Title: OsJ_08118 Uncharacterized protein, Oryza sativa

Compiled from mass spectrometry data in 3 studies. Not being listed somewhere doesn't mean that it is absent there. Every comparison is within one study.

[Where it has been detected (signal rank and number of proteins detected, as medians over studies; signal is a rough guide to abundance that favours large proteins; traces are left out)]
seed; no. 3800 of 6000 (1 study)
leaf; no. 4300 of 7800 (3 studies, 3200 to 4500)

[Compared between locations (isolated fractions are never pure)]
seed vs leaf [Oryza sativa]: 1.6× lower (n=3)